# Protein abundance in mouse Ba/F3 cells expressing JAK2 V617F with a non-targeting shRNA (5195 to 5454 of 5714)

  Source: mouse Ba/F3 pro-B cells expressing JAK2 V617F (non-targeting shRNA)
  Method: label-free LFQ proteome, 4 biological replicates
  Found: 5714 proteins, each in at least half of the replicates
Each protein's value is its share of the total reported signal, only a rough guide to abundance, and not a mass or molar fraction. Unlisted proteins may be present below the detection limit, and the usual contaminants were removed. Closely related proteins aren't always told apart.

| Gene name | Protein id | Abundance (ppm) | Detected in |
| --- | --- | --- | --- |
| Trim58 | Q5NCC9 | 3.1 | 4/4 |
| Slc30a5 | Q8R4H9 | 3.1 | 4/4 |
| Cyhr1 | Q9QXA1 | 3.1 | 4/4 |
| Plekhb2 | Q9QZC7 | 3.1 | 4/4 |
| Klhdc10 | Q6PAR0 | 3.1 | 4/4 |
| Sft2d2 | Q8VD57 | 3 | 4/4 |
| Chka | O54804 | 3 | 4/4 |
| Fblim1 | Q71FD7 | 3 | 4/4 |
| Derl2 | Q8BNI4 | 3 | 4/4 |
| Polr1h | Q791N7 | 3 | 4/4 |
| Cdk18 | Q04899 | 3 | 4/4 |
| Slc9a8 | Q8R4D1 | 3 | 4/4 |
| Spred1 | Q924S8 | 3 | 4/4 |
| Nf1 | Q04690 | 3 | 4/4 |
| Dennd1a | Q8K382 | 3 | 4/4 |
| Kif18b | Q6PFD6 | 3 | 4/4 |
| Atg2a | Q6P4T0 | 3 | 4/4 |
| Spryd7 | Q3TFQ1 | 3 | 4/4 |
| Zcchc4 | Q8BKW4 | 3 | 4/4 |
| Jtb | O88824 | 2.9 | 4/4 |
| Sft2d3 | Q9CSV6 | 2.9 | 4/4 |
| Ctps2 | P70303 | 2.9 | 4/4 |
| Stard5 | Q9EPQ7 | 2.9 | 4/4 |
| Cldnd1 | Q9CQX5 | 2.9 | 3/4 |
| Fam133b | Q9CVI2 | 2.9 | 4/4 |
| Rabl2 | E9Q9D5 | 2.9 | 4/4 |
| Ccdc167 | Q9D162 | 2.9 | 4/4 |
| Chek2 | Q9Z265 | 2.9 | 4/4 |
| Aldh7a1 | Q9DBF1 | 2.9 | 4/4 |
| Osgepl1 | Q6PEB4 | 2.9 | 3/4 |
| Avl9 | Q80U56 | 2.9 | 3/4 |
| Pdcd2l | Q8C5N5 | 2.9 | 3/4 |
| Macir | Q8VEB3 | 2.9 | 4/4 |
| Zfp292 | Q9Z2U2 | 2.9 | 4/4 |
| Ap1s1 | P61967 | 2.9 | 4/4 |
| Cmc1 | Q9CPZ8 | 2.9 | 4/4 |
| Itfg2 | Q91WI7 | 2.9 | 4/4 |
| Sil1 | Q9EPK6 | 2.8 | 4/4 |
| Tprn | A2AI08 | 2.8 | 4/4 |
| Dvl3 | Q61062 | 2.8 | 4/4 |
| Ripor2 | Q80U16 | 2.8 | 4/4 |
| Nars2 | Q8BGV0 | 2.8 | 4/4 |
| Snx30 | Q8CE50 | 2.8 | 4/4 |
| Rcc1l | Q9CYF5 | 2.8 | 4/4 |
| Ptpn9 | O35239 | 2.8 | 4/4 |
| Mtbp | Q8BJS8 | 2.8 | 4/4 |
| Tmem164 | Q6PHN7 | 2.8 | 4/4 |
| Pdss2 | Q33DR3 | 2.8 | 4/4 |
| Yaf2 | Q99LW6 | 2.8 | 4/4 |
| Fam76a | Q922G2 | 2.8 | 4/4 |
| Brms1 | Q99N20 | 2.8 | 4/4 |
| Angpt1 | O08538 | 2.8 | 4/4 |
| Phka2 | Q8BWJ3 | 2.8 | 4/4 |
| Sesn2 | P58043 | 2.8 | 3/4 |
| Rmi2 | Q3UPE3 | 2.8 | 4/4 |
| Med26 | Q7TN02 | 2.8 | 3/4 |
| Tmf1 | B9EKI3 | 2.8 | 4/4 |
| Tex264 | E9Q137 | 2.8 | 4/4 |
| Cyth2 | P63034 | 2.8 | 3/4 |
| Uvrag | Q8K245 | 2.8 | 4/4 |
| Spty2d1 | Q68FG3 | 2.8 | 4/4 |
| Rdh10 | Q8VCH7 | 2.8 | 4/4 |
| Bank1 | Q80VH0 | 2.8 | 4/4 |
| Uros | P51163 | 2.7 | 4/4 |
| Ccdc59 | Q8R2N0 | 2.7 | 4/4 |
| Bend3 | Q6PAL0 | 2.7 | 4/4 |
| Fez2 | Q6TYB5 | 2.7 | 4/4 |
| Fbxl18 | F8VQK6 | 2.7 | 4/4 |
| Gpat4 | Q8K2C8 | 2.7 | 4/4 |
| Kalrn | A2CG49 | 2.7 | 4/4 |
| Fam20b | Q8VCS3 | 2.7 | 4/4 |
| Napsa | O09043 | 2.7 | 3/4 |
| Txnrd3 | Q99MD6 | 2.7 | 4/4 |
| Ormdl1 | Q921I0 | 2.7 | 4/4 |
| Smim20 | D3Z7Q2 | 2.7 | 4/4 |
| Kbtbd4 | Q8R179 | 2.7 | 4/4 |
| Brms1l | Q3U1T3 | 2.7 | 4/4 |
| Anapc16 | Q9CPV2 | 2.7 | 4/4 |
| Mad2l1bp | Q9DCX1 | 2.7 | 3/4 |
| Arhgap5 | P97393 | 2.7 | 4/4 |
| Fbxl20 | Q9CZV8 | 2.7 | 3/4 |
| Gbp1 | Q01514 | 2.7 | 4/4 |
| Ap4m1 | Q9JKC7 | 2.7 | 4/4 |
| Gtpbp8 | Q9CY28 | 2.7 | 4/4 |
| Tor2a | Q8R1J9 | 2.6 | 4/4 |
| Hdac10 | Q6P3E7 | 2.6 | 4/4 |
| Hdac4 | Q6NZM9 | 2.6 | 4/4 |
| Pitpnm1 | O35954 | 2.6 | 4/4 |
| Erich1 | E9PY43 | 2.6 | 3/4 |
| Osbpl2 | Q8BX94 | 2.6 | 4/4 |
| Grpel2 | O88396 | 2.6 | 4/4 |
| Pigb | Q9JJQ0 | 2.6 | 3/4 |
| Gcfc2 | Q8BKT3 | 2.6 | 4/4 |
| Dcaf11 | Q91VU6 | 2.6 | 4/4 |
| Alg11 | Q3TZM9 | 2.6 | 3/4 |
| Prorp | Q8JZY4 | 2.6 | 3/4 |
| Cdk8 | Q8R3L8 | 2.6 | 4/4 |
| Hip1r | Q9JKY5 | 2.6 | 4/4 |
| Gimap8 | Q75N62 | 2.6 | 4/4 |
| Tpk1 | Q9R0M5 | 2.6 | 4/4 |
| Plin2 | P43883 | 2.6 | 4/4 |
| Ip6k1 | Q6PD10 | 2.6 | 4/4 |
| Frmd4a | Q8BIE6 | 2.6 | 4/4 |
| Nme3 | Q9WV85 | 2.6 | 4/4 |
| Galt | Q03249 | 2.6 | 4/4 |
| Nubpl | Q9CWD8 | 2.6 | 4/4 |
| Zdhhc5 | Q8VDZ4 | 2.6 | 4/4 |
| Crat | P47934 | 2.6 | 4/4 |
| Arhgap26 | Q6ZQ82 | 2.5 | 4/4 |
| Brwd1 | Q921C3 | 2.5 | 4/4 |
| Scap | Q6GQT6 | 2.5 | 4/4 |
| Ikzf5 | Q8BU00 | 2.5 | 4/4 |
| Nfatc1 | O88942 | 2.5 | 4/4 |
| Mysm1 | Q69Z66 | 2.5 | 3/4 |
| Cdk17 | Q8K0D0 | 2.5 | 4/4 |
| Cbx2 | P30658 | 2.5 | 4/4 |
| Ttc3 | O88196 | 2.5 | 4/4 |
| Pard6b | Q9JK83 | 2.5 | 4/4 |
| Tgfbr1 | Q64729 | 2.5 | 4/4 |
| Ahdc1 | Q6PAL7 | 2.5 | 4/4 |
| Ralgapa1 | Q6GYP7 | 2.5 | 4/4 |
| Siva1 | O54926 | 2.5 | 3/4 |
| Fchsd1 | Q6PFY1 | 2.5 | 4/4 |
| Pecr | Q99MZ7 | 2.5 | 3/4 |
| Zcrb1 | Q9CZ96 | 2.5 | 4/4 |
| Slc20a1 | Q61609 | 2.5 | 4/4 |
| Pdf | S4R2K0 | 2.5 | 4/4 |
| Trappc6a | Q78XR0 | 2.5 | 4/4 |
| Klhdc2 | Q4G5Y1 | 2.4 | 4/4 |
| Borcs8 | Q9D6Y4 | 2.4 | 3/4 |
| Npc1 | O35604 | 2.4 | 4/4 |
| Trappc2 | Q9CQP2 | 2.4 | 4/4 |
| Cox19 | Q8K0C8 | 2.4 | 4/4 |
| Plekha7 | Q3UIL6 | 2.4 | 4/4 |
| Psrc1 | Q9D0P7 | 2.4 | 4/4 |
| Slc39a6 | Q8C145 | 2.4 | 3/4 |
| Tcf20 | Q9EPQ8 | 2.4 | 4/4 |
| Tmed1 | Q3V009 | 2.4 | 4/4 |
| Csprs/Sp100 | Q99388 | 2.4 | 3/4 |
| Uimc1 | Q5U5Q9 | 2.4 | 4/4 |
| Anapc13 | Q8R034 | 2.4 | 3/4 |
| Mtmr14 | Q8VEL2 | 2.4 | 3/4 |
| Tpst2 | O88856 | 2.4 | 2/4 |
| Kansl2 | Q8BQR4 | 2.4 | 4/4 |
| Abca2 | P41234 | 2.4 | 4/4 |
| Samd9l | Q69Z37 | 2.4 | 4/4 |
| Pex10 | B1AUE5 | 2.4 | 4/4 |
| Pofut2 | Q8VHI3 | 2.4 | 4/4 |
| Krit1 | Q6S5J6 | 2.4 | 4/4 |
| Clasrp | Q8CFC7 | 2.3 | 3/4 |
| Lmf1 | Q3U3R4 | 2.3 | 4/4 |
| Irgm2 | A0A140LIF8 | 2.3 | 3/4 |
| Opa3 | Q505D7 | 2.3 | 4/4 |
| Trnau1ap | Q80VC6 | 2.3 | 3/4 |
| Cars2 | Q8BYM8 | 2.3 | 4/4 |
| Polr3d | Q91WD1 | 2.3 | 4/4 |
| Med11 | Q9D8C6 | 2.3 | 4/4 |
| Grk6 | O70293 | 2.3 | 4/4 |
| Smg9 | Q9DB90 | 2.3 | 4/4 |
| Wrap53 | Q8VC51 | 2.3 | 4/4 |
| Cox18 | Q8VC74 | 2.3 | 3/4 |
| Spryd3 | E9Q9B3 | 2.3 | 4/4 |
| Lmo2 | P25801 | 2.3 | 3/4 |
| Slc12a6 | Q924N4 | 2.3 | 3/4 |
| Nfkbia | Q9Z1E3 | 2.3 | 4/4 |
| Chfr | Q810L3 | 2.3 | 3/4 |
| Ggnbp2 | Q5SV77 | 2.3 | 4/4 |
| Rab37 | Q9JKM7 | 2.2 | 4/4 |
| Cfap36 | Q8C6E0 | 2.2 | 4/4 |
| Ube3b | Q9ES34 | 2.2 | 4/4 |
| Ankib1 | Q6ZPS6 | 2.2 | 3/4 |
| Tmem40 | Q4FJU9 | 2.2 | 4/4 |
| Pttg1 | Q9CQJ7 | 2.2 | 4/4 |
| Mybl2 | P48972 | 2.2 | 4/4 |
| Tsc2 | Q61037 | 2.2 | 4/4 |
| Il1rap | Q61730 | 2.2 | 3/4 |
| Elmod2 | Q8BGF6 | 2.2 | 4/4 |
| Rusc1 | Q8BG26 | 2.2 | 4/4 |
| Amd1/Amd2 | P0DMN7 | 2.2 | 4/4 |
| Slc19a2 | Q9EQN9 | 2.2 | 4/4 |
| Trmt10a | Q8C1Z8 | 2.2 | 4/4 |
| Haspin | Q9Z0R0 | 2.2 | 3/4 |
| Man2a2 | Q8BRK9 | 2.2 | 4/4 |
| Tsen54 | Q8C2A2 | 2.2 | 3/4 |
| Brd9 | Q3UQU0 | 2.2 | 4/4 |
| Fbxo28 | Q8BIG4 | 2.2 | 3/4 |
| Gdap2 | Q9DBL2 | 2.2 | 4/4 |
| Cdk5rap1 | Q8BTW8 | 2.1 | 4/4 |
| Gramd4 | Q8CB44 | 2.1 | 4/4 |
| Mrpl52 | Q9D0Y8 | 2.1 | 2/4 |
| Xpr1 | Q9Z0U0 | 2.1 | 4/4 |
| Tnrc6a | Q3UHK8 | 2.1 | 4/4 |
| Oxsm | Q9D404 | 2.1 | 4/4 |
| Junb | P09450 | 2.1 | 3/4 |
| Wwox | Q91WL8 | 2.1 | 4/4 |
| Zdhhc17 | Q80TN5 | 2.1 | 4/4 |
| Ing3 | Q8VEK6 | 2.1 | 4/4 |
| B3GNT2 | Q9Z222 | 2.1 | 4/4 |
| Suds3 | Q8BR65 | 2.1 | 4/4 |
| Get1 | Q8K0D7 | 2.1 | 4/4 |
| Kif1b | Q60575 | 2.1 | 4/4 |
| Dxo | O70348 | 2.1 | 3/4 |
| Rnf168 | Q80XJ2 | 2.1 | 4/4 |
| Dusp19 | Q99N12 | 2.1 | 3/4 |
| Pex12 | Q8VC48 | 2.1 | 3/4 |
| Kmt2a | P55200 | 2.1 | 3/4 |
| Thumpd2 | Q9CZB3 | 2 | 4/4 |
| Tmppe | D3Z286 | 2 | 4/4 |
| Abl2 | Q4JIM5 | 2 | 4/4 |
| Fech | P22315 | 2 | 4/4 |
| Tatdn3 | Q3U1C6 | 2 | 4/4 |
| Fam118a | Q91YN1 | 2 | 4/4 |
| Prkaa1 | Q5EG47 | 2 | 3/4 |
| Nlrp9c | Q66X01 | 2 | 3/4 |
| Cic | Q924A2 | 2 | 4/4 |
| Q80X32 | Q80X32 | 2 | 4/4 |
| Cenatac | Q4VA36 | 2 | 4/4 |
| Dmxl1 | Q6PNC0 | 2 | 4/4 |
| Arrdc1 | Q99KN1 | 2 | 4/4 |
| Agtpbp1 | Q641K1 | 2 | 4/4 |
| Zkscan3 | Q91VW9 | 2 | 4/4 |
| Arl15 | Q8BGR6 | 2 | 4/4 |
| Pdia5 | Q921X9 | 2 | 4/4 |
| Selenok | Q9JLJ1 | 2 | 4/4 |
| Pknox1/Pknox2 | O70477 | 2 | 3/4 |
| Znf511 | Q6P0X2 | 2 | 4/4 |
| Lin9 | Q8C735 | 2 | 4/4 |
| Soat2 | O88908 | 2 | 4/4 |
| Gde1 | Q9JL56 | 2 | 3/4 |
| Nherf2 | Q9JHL1 | 2 | 4/4 |
| Fbxo30 | Q8BJL1 | 2 | 4/4 |
| Cdc42se2 | Q8BGH7 | 1.9 | 3/4 |
| Cemip2 | Q5FWI3 | 1.9 | 4/4 |
| Blm | O88700 | 1.9 | 4/4 |
| Cry1 | P97784 | 1.9 | 3/4 |
| Q3TTL0 | Q3TTL0 | 1.9 | 4/4 |
| Tmem222 | Q8BVA2 | 1.9 | 4/4 |
| Zscan21 | Q07231 | 1.9 | 4/4 |
| Mindy2 | Q6PDI6 | 1.9 | 4/4 |
| Ints6l | Q8BND4 | 1.9 | 3/4 |
| Cyp4f16 | Q99N17 | 1.9 | 4/4 |
| Chtf8 | P0CG15 | 1.9 | 4/4 |
| Ttc7a | Q8BGB2 | 1.9 | 4/4 |
| Itfg1 | Q99KW9 | 1.9 | 4/4 |
| Kif3a | P28741 | 1.9 | 4/4 |
| Atg9a | Q68FE2 | 1.9 | 4/4 |
| Ube2q2 | Q8K2Z8 | 1.9 | 3/4 |
| Abhd6 | Q8R2Y0 | 1.9 | 3/4 |
| Mtif3 | Q9CZD5 | 1.9 | 4/4 |
| Eef1akmt2 | Q9D853 | 1.9 | 4/4 |
| Senp7 | Q8BUH8 | 1.9 | 4/4 |
| Lpin1 | Q91ZP3 | 1.9 | 4/4 |
| Sidt2 | Q8CIF6 | 1.9 | 4/4 |
| Fam117a/Glcci1 | Q7TNF9 | 1.9 | 3/4 |
| Smg5 | Q6ZPY2 | 1.9 | 4/4 |
| Cnnm3 | Q32NY4 | 1.9 | 4/4 |
| Saraf | Q8R3Q0 | 1.9 | 2/4 |
| Impact | O55091 | 1.9 | 3/4 |
| Slx4 | Q6P1D7 | 1.9 | 3/4 |
| Btd | Q8CIF4 | 1.8 | 4/4 |